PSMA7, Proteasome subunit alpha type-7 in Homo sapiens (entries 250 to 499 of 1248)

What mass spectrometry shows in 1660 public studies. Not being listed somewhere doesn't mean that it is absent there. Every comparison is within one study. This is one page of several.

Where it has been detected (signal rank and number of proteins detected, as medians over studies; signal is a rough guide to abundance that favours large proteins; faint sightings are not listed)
- sperm [no. 300 of 3200 (8 studies, middle half 200 to 400)]
- stem cell-derived cardiomyocyte aggregates [no. 340 of 4000 (1 study)]
- mature monocyte-derived dendritic cells [no. 330 of 3800 (1 study)]
- medulloblastoma tumor [no. 490 of 8300 (1 study)]
- CD4+CCR6+ T cells [no. 380 of 5000 (1 study)]
- germinal vesicle oocytes [no. 420 of 6000 (1 study)]
- glioblastoma stem cells [no. 320 of 3400 (1 study)]
- A549-ACE2 cells (Homo sapiens with Severe acute respiratory syndrome coronavirus 2) [no. 410 of 5700 (3 studies, 370 to 790)]
- OMM2.3 cells [no. 310 of 3300 (1 study)]
- BLM cells [no. 480 of 7700 (1 study)]
- HPNE cells [no. 380 of 4900 (1 study)]
- luminal progenitor cells [no. 420 of 5800 (1 study)]
- BeWo b30 cells [no. 350 of 4000 (1 study)]
- gastric cancer cell lines [no. 480 of 7500 (1 study)]
- bone marrow [no. 340 of 3800 (2 studies, 300 to 390)]
- WI-38 cells [no. 280 of 2500 (1 study)]
- KGN cells [no. 350 of 4100 (3 studies, 350 to 390)]
- SET-2 cells [no. 430 of 5900 (1 study)]
- Mono-Mac-6 cells [no. 430 of 6000 (1 study)]
- Huh1 cells [no. 430 of 5900 (2 studies, 220 to 640)]
- fibroblasts (Homo sapiens with human cytomegalovirus) [no. 450 of 6600 (1 study)]
- HPAF-II cells [no. 290 of 2700 (3 studies, 76 to 350)]
- H9 embryonic stem cells [no. 380 of 4600 (1 study)]
- Huh7 cells (Homo sapiens with Severe acute respiratory syndrome coronavirus 2) [no. 430 of 5900 (2 studies, 410 to 460)]
- MOLM-13 cells [no. 490 of 7600 (2 studies, 460 to 520)]
- MV4-11 cells [no. 450 of 6300 (6 studies, 340 to 2200)]
- A549 cells (Homo sapiens with Simian adenovirus Y25 with Severe acute respiratory syndrome coronavirus 2) [no. 450 of 6400 (1 study)]
- iPSC-derived neural stem cells [no. 220 of 1500 (1 study)]
- peripheral blood mononuclear cells [no. 440 of 5900 (5 studies, 190 to 660)]
- tear fluid and conjunctival cells [no. 190 of 1100 (1 study)]
- HEL92.1.7 cells [no. 430 of 5800 (1 study)]
- THP-1 cells (Homo sapiens with Mycobacterium marinum) [no. 310 of 3100 (1 study)]
- naive B cells [no. 330 of 3300 (2 studies, 180 to 470)]
- HEK293T cells [no. 410 of 5100 (46 studies, middle half 310 to 530)]
- organotypic epidermis [no. 470 of 6700 (1 study)]
- glioma stem cells [no. 480 of 7000 (3 studies, 370 to 520)]
- hESC-derived organoids [no. 480 of 7200 (1 study)]
- MNT-1 cells [no. 440 of 5800 (2 studies, 280 to 590)]
- PANC-1 and stellate cell co-culture [no. 270 of 2200 (1 study)]
- Huh7 xenograft tumor (Homo sapiens with Mus musculus) [no. 380 of 4400 (1 study)]
- cardiac fibroblasts [no. 320 of 3200 (2 studies, 310 to 340)]
- iPSC-derived neural stem cells (Homo sapiens with Dengue virus) [no. 220 of 1500 (1 study)]
- Ishikawa cells [no. 420 of 5400 (2 studies, 370 to 470)]
- HPDE cells [no. 290 of 2500 (1 study)]
- NCI-H838 cells [no. 320 of 3100 (1 study)]
- iPSC-derived myoblasts [no. 440 of 5700 (1 study)]
- hepatic stellate cells [no. 460 of 6400 (1 study)]
- endometrial organoids [no. 190 of 1100 (1 study)]
- U-87 MG cells [no. 410 of 5200 (4 studies, 100 to 540)]
- OVCAR-3 cells [no. 500 of 7300 (3 studies, 310 to 680)]
- metastatic pancreatic ductal adenocarcinoma tumor [no. 480 of 7000 (1 study)]
- blood neutrophils [no. 340 of 3500 (10 studies, middle half 290 to 520)]
- teratoma [no. 340 of 3400 (1 study)]
- maternal-fetal contact region [no. 200 of 1200 (1 study)]
- MOLT-4 cells [no. 430 of 5600 (2 studies, 420 to 450)]
- BEAS-2B cells [no. 290 of 2500 (3 studies, 200 to 760)]
- SUIT-2 cells [no. 290 of 2500 (1 study)]
- HSC-6 cells [no. 330 of 3200 (1 study)]
- Ewing sarcoma cells [no. 500 of 7300 (1 study)]
- 2102Ep cells [no. 330 of 3200 (1 study)]
- iPSC-derived neural stem cells (Homo sapiens with Zika virus) [no. 230 of 1500 (1 study)]
- iPSC-derived astrocytes (Homo sapiens with JC polyomavirus) [no. 510 of 7600 (1 study)]
- KG-1 cells [no. 460 of 6000 (1 study)]
- ME-1 cells [no. 450 of 5800 (1 study)]
- LUHMES cells [no. 400 of 4700 (2 studies, 270 to 540)]
- H226 cells [no. 330 of 3100 (1 study)]
- OVCAR-8 cells [no. 380 of 4100 (2 studies, 260 to 500)]
- epidermis of skin equivalent [no. 360 of 3700 (1 study)]
- JeKo-1 cells [no. 440 of 5500 (1 study)]
- RERF-LC-KJ cells [no. 340 of 3300 (1 study)]
- AsPC-1 cells [no. 370 of 4000 (3 studies, 240 to 800)]
- HT-29 cells [no. 500 of 7100 (6 studies, 240 to 1700)]
- PeTa cells [no. 360 of 3700 (1 study)]
- tear fluid [no. 290 of 2400 (7 studies, 170 to 400)]
- meningioma [no. 240 of 1600 (2 studies, 210 to 270)]
- ovarian tumor [no. 510 of 7300 (3 studies, 400 to 660)]
- skin epidermis [no. 92 of 240 (1 study)]
- CHME3 cells [no. 370 of 3800 (1 study)]
- vertebral bone marrow [no. 170 of 760 (1 study)]
- monocyte-derived mature dendritic cells [no. 380 of 3900 (1 study)]
- UMRC-2 cells [no. 300 of 2400 (1 study)]
- cultured breast cell line [no. 500 of 6900 (1 study)]
- NCI-H1650 cells [no. 350 of 3300 (1 study)]
- induced neurons [no. 460 of 5900 (5 studies, 240 to 1800)]
- SK-MEL-147 cells [no. 540 of 8000 (1 study)]
- DKFZ-BT66 cells [no. 460 of 5700 (1 study)]
- colorectal tumor [no. 390 of 4000 (5 studies, 300 to 550)]
- MM.1S cells [no. 460 of 5600 (8 studies, middle half 380 to 600)]
- enteroids [no. 480 of 6300 (1 study)]
- embryonic stem cells [no. 520 of 7200 (5 studies, 290 to 880)]
- tumor interstitial fluid [no. 230 of 1400 (2 studies, 180 to 270)]
- bone marrow reticulocytes [no. 260 of 1700 (1 study)]
- mesenchymal stem cells [no. 420 of 4800 (4 studies, 380 to 750)]
- SeAx cells [no. 360 of 3500 (1 study)]
- THP-1 cells (Homo sapiens with Semliki Forest virus) [no. 430 of 4900 (1 study)]
- Hep3B2.1-7 cells [no. 500 of 6600 (1 study)]
- NCI-H292 cells [no. 280 of 2000 (1 study)]
- dermal fibroblasts [no. 450 of 5300 (10 studies, middle half 390 to 650)]
- cortical organoids [no. 430 of 4900 (4 studies, 200 to 760)]
- cancer-associated fibroblasts [no. 510 of 6700 (2 studies, 200 to 820)]
- endothelial colony forming cells [no. 570 of 8300 (1 study)]
- low-grade serous ovarian carcinoma cell lines [no. 460 of 5500 (1 study)]
- nasal epithelium ALI culture [no. 410 of 4300 (1 study)]
- cardiac organoids [no. 450 of 5200 (2 studies, 260 to 640)]
- MCF10A cells [no. 470 of 5600 (9 studies, middle half 350 to 610)]
- Calu-3 cells (Homo sapiens with Severe acute respiratory syndrome coronavirus 2) [no. 540 of 7400 (4 studies, 400 to 720)]
- BT-474 cells [no. 480 of 5800 (4 studies, 200 to 1100)]
- vertebra [no. 470 of 5700 (1 study)]
- cytotrophoblast progenitor cells [no. 340 of 2900 (1 study)]
- OE19 cells [no. 360 of 3200 (1 study)]
- monocytes [no. 340 of 2900 (4 studies, 160 to 790)]
- Hs 766T cells [no. 330 of 2700 (1 study)]
- SF188 cells [no. 330 of 2800 (1 study)]
- imBMEP-A cells [no. 370 of 3500 (1 study)]
- cancer cell lines [no. 520 of 6900 (2 studies, 450 to 600)]
- pancreatic stellate cells [no. 320 of 2600 (2 studies, 250 to 390)]
- U937 cells [no. 460 of 5400 (6 studies, 380 to 1900)]
- GP2d cells [no. 500 of 6200 (1 study)]
- nasal epithelium ALI culture (Homo sapiens with Severe acute respiratory syndrome coronavirus 2) [no. 410 of 4300 (1 study)]
- cerebral organoids [no. 480 of 5700 (8 studies, middle half 380 to 660)]
- HaCaT cells [no. 300 of 2300 (10 studies, middle half 290 to 340)]
- ileum [no. 380 of 3500 (1 study)]
- iPSC-derived macrophages [no. 430 of 4500 (4 studies, 360 to 520)]
- CaOV3 cells [no. 450 of 5000 (1 study)]
- Ewing sarcoma xenograft tumors (Homo sapiens with Mus musculus) [no. 480 of 5600 (1 study)]
- bile [no. 290 of 2000 (2 studies, 210 to 360)]
- skin fibroblasts [no. 400 of 3900 (8 studies, middle half 280 to 520)]
- SK-N-BE(2) cells (Homo sapiens with Human alphaherpesvirus 3) [no. 480 of 5600 (1 study)]
- bone marrow mesenchymal stromal cells [no. 440 of 4800 (2 studies, 310 to 580)]
- primary hepatocytes [no. 450 of 4900 (3 studies, 380 to 560)]
- hepatocyte-like cells [no. 370 of 3300 (1 study)]
- BxPC-3 cells [no. 370 of 3300 (3 studies, 370 to 400)]
- HK-2 cells (Homo sapiens with Severe acute respiratory syndrome coronavirus 2) [no. 420 of 4300 (1 study)]
- iPSC-derived podocytes [no. 380 of 3400 (1 study)]
- UT-7 cells [no. 490 of 5900 (1 study)]
- MDA-MB-436 cells [no. 260 of 1600 (1 study)]
- Capan-2 cells [no. 390 of 3700 (2 studies, 380 to 400)]
- HFF-1 cells (Homo sapiens with Human betaherpesvirus 5) [no. 460 of 5100 (1 study)]
- myotubes [no. 320 of 2500 (3 studies, 280 to 730)]
- SCC-25 cells [no. 370 of 3300 (1 study)]
- dermal interstitial fluid [no. 230 of 1300 (1 study)]
- thymus [no. 360 of 3100 (1 study)]
- AMO-1 cells [no. 410 of 3900 (2 studies, 280 to 540)]
- CFPAC-1 cells [no. 310 of 2300 (1 study)]
- Calu-3 cells [no. 560 of 7400 (2 studies, 540 to 590)]
- endometrium [no. 410 of 4000 (1 study)]
- synovial membrane [no. 540 of 7000 (1 study)]
- mature monocyte-derived dendritic cells (Homo sapiens with human herpesvirus 1) [no. 400 of 3800 (1 study)]
- hepatocytes [no. 390 of 3500 (7 studies, 360 to 800)]
- Huh-7 Lunet cells [no. 340 of 2700 (1 study)]
- HFF-1 cells [no. 450 of 4700 (4 studies, 250 to 520)]
- PLB-985 cells [no. 500 of 5900 (1 study)]
- vagina (microbial community with Homo sapiens) [no. 150 of 520 (1 study)]
- NB1 cells [no. 600 of 8300 (2 studies, 590 to 610)]
- SK-HEP-1 cells [no. 400 of 3600 (1 study)]
- skin tumor [no. 390 of 3500 (2 studies, 350 to 430)]
- H1688 cells [no. 310 of 2200 (1 study)]
- bone marrow mesenchymal stem cells [no. 420 of 4000 (3 studies, 260 to 890)]
- hematopoietic stem cells [no. 390 of 3500 (1 study)]
- head and neck squamous cell carcinoma tumor [no. 640 of 9200 (1 study)]
- SKM-1 cells [no. 510 of 6000 (1 study)]
- neural stem cell spheroids [no. 340 of 2600 (1 study)]
- cardiac microtissue [no. 380 of 3300 (1 study)]
- monocyte-derived mature dendritic cells (Homo sapiens with Human alphaherpesvirus 1) [no. 410 of 3900 (1 study)]
- macrophages [no. 400 of 3600 (2 studies, 260 to 540)]
- rectal cancer [no. 420 of 4000 (1 study)]
- placenta [no. 270 of 1600 (3 studies, 240 to 430)]
- myospheres [no. 330 of 2500 (1 study)]
- neural stem cells [no. 610 of 8400 (2 studies, 280 to 940)]
- monocyte-derived mature dendritic cells (Homo sapiens with Human alphaherpesvirus 2) [no. 420 of 3900 (1 study)]
- internal thoracic artery endothelial cells [no. 370 of 3000 (1 study)]
- stem cell-derived cerebral organoids [no. 500 of 5600 (1 study)]
- bone marrow stromal cells [no. 360 of 2800 (2 studies, 280 to 430)]
- NCI-H1975 cells [no. 500 of 5500 (2 studies, 420 to 570)]
- NCI-H23 cells [no. 490 of 5400 (2 studies, 350 to 640)]
- placenta barrier model [no. 560 of 7000 (1 study)]
- low-density neutrophils [no. 380 of 3200 (1 study)]
- pericytes (Homo sapiens with Severe acute respiratory syndrome coronavirus 2) [no. 540 of 6500 (1 study)]
- A673 cells [no. 520 of 5900 (2 studies, 340 to 710)]
- UM-UC-3 cells [no. 440 of 4100 (2 studies, 350 to 520)]
- HCC827 cells [no. 460 of 4500 (2 studies, 400 to 520)]
- gingival crevicular fluid (Homo sapiens with microbial community) [no. 340 of 2500 (1 study)]
- liver [no. 460 of 4700 (21 studies, middle half 420 to 580)]
- iPS cells [no. 390 of 3400 (5 studies, 320 to 530)]
- BE(2)-C cells [no. 500 of 5400 (2 studies, 440 to 560)]
- BT-549 cells [no. 520 of 5900 (4 studies, 300 to 990)]
- EOL-1 cells [no. 520 of 5900 (1 study)]
- peripheral blood leukemia cells [no. 510 of 5600 (3 studies, 370 to 560)]
- umbilical cord blood [no. 320 of 2200 (1 study)]
- nasal secretions [no. 260 of 1400 (1 study)]
- peripheral blood leukocytes [no. 440 of 4100 (1 study)]
- monocyte-derived macrophages [no. 430 of 3900 (10 studies, middle half 410 to 580)]
- mature monocyte-derived dendritic cells (Homo sapiens with human herpesvirus 2) [no. 430 of 3800 (1 study)]
- neutrophils [no. 380 of 3100 (4 studies, 280 to 480)]
- CD4+ T cells [no. 500 of 5200 (4 studies, 280 to 2000)]
- Expi293F cells [no. 400 of 3400 (1 study)]
- T24 cells [no. 460 of 4400 (4 studies, 260 to 1100)]
- SK-N-SH cells [no. 400 of 3300 (1 study)]
- adipose tissue mast cells [no. 380 of 3000 (1 study)]
- melanoma tumor [no. 360 of 2700 (1 study)]
- limbal epithelial stem cells [no. 450 of 4100 (1 study)]
- pluripotent stem cell-derived neurons [no. 450 of 4100 (1 study)]
- HK-2 cells [no. 480 of 4600 (2 studies, 450 to 510)]
- CD3+ T cells [no. 400 of 3100 (1 study)]
- pericytes (Homo sapiens with Human immunodeficiency virus 1 with Severe acute respiratory syndrome coronavirus 2) [no. 570 of 6500 (1 study)]
- skull [no. 460 of 4200 (2 studies, 420 to 500)]
- skeletal muscle myotubes [no. 420 of 3400 (2 studies, 350 to 480)]
- HFFF-TERT fibroblasts (Homo sapiens with human cytomegalovirus) [no. 540 of 5800 (1 study)]
- peripheral blood AML blasts [no. 530 of 5500 (1 study)]
- SNU-C5 cells (Homo sapiens with Escherichia coli) [no. 680 of 9100 (1 study)]
- 92-1 cells [no. 390 of 2900 (1 study)]
- regulatory T cells [no. 400 of 3100 (1 study)]
- ocular surface [no. 290 of 1600 (1 study)]
- MCF7-TR cells [no. 400 of 3100 (1 study)]
- thoracic aorta [no. 590 of 6800 (1 study)]
- SK-N-SH cells (Homo sapiens with West Nile virus) [no. 410 of 3200 (1 study)]
- astrocytes (Homo sapiens with Severe acute respiratory syndrome coronavirus 2) [no. 540 of 5600 (1 study)]
- SK-N-SH cells (Homo sapiens with Japanese encephalitis virus) [no. 410 of 3200 (1 study)]
- articular cartilage [no. 450 of 3800 (2 studies, 410 to 490)]
- pluripotent stem cells [no. 540 of 5600 (1 study)]
- endometrial stromal cells [no. 260 of 1300 (1 study)]
- ovarian carcinoma [no. 480 of 4400 (1 study)]
- umbilical vein endothelial cells [no. 470 of 4100 (6 studies, 190 to 620)]
- olfactory mucosa [no. 420 of 3300 (1 study)]
- RPE1 cells [no. 400 of 3000 (5 studies, 280 to 590)]
- HD-MB03 cells [no. 480 of 4300 (2 studies, 360 to 600)]
- 143B cells [no. 490 of 4500 (1 study)]
- adrenal gland [no. 580 of 6300 (3 studies, 310 to 660)]
- UPMD2 cells [no. 410 of 3200 (1 study)]
- conventional CD4+ T cells [no. 400 of 3000 (1 study)]
- RD cells [no. 650 of 7700 (2 studies, 440 to 860)]
- myoblasts [no. 380 of 2700 (2 studies, 300 to 460)]
- synovial fibroblasts [no. 470 of 4100 (2 studies, 380 to 560)]
- iPSC-derived cardiomyocytes [no. 500 of 4600 (8 studies, middle half 410 to 600)]
- stem cell-derived islets [no. 510 of 4700 (1 study)]
- MRC-5 cells [no. 510 of 4700 (2 studies, 330 to 690)]
- retinal pigment epithelium [no. 620 of 7100 (1 study)]
- infected red blood cells (Plasmodium falciparum with Homo sapiens) [no. 320 of 1900 (1 study)]
- tubulointerstitium [no. 270 of 1300 (1 study)]
- prostate cancer organoids [no. 630 of 7100 (1 study)]
- granulosa cells [no. 440 of 3400 (3 studies, 260 to 510)]
- interventricular septum [no. 550 of 5400 (1 study)]
- astrocytes (Homo sapiens with Human immunodeficiency virus 1 with Severe acute respiratory syndrome coronavirus 2) [no. 560 of 5600 (1 study)]
- entorhinal cortex [no. 520 of 4800 (1 study)]
- NCI-H1568 cells [no. 640 of 7200 (1 study)]
- HFFF2 cells (Homo sapiens with Human betaherpesvirus 5) [no. 620 of 6800 (1 study)]
- SW1990 cells [no. 630 of 7000 (1 study)]
- intervertebral disc (Homo sapiens with Mycobacterium tuberculosis) [no. 280 of 1400 (1 study)]
- epidermis [no. 240 of 1000 (3 studies, 170 to 810)]
- colon mucosa [no. 460 of 3700 (4 studies, 420 to 770)]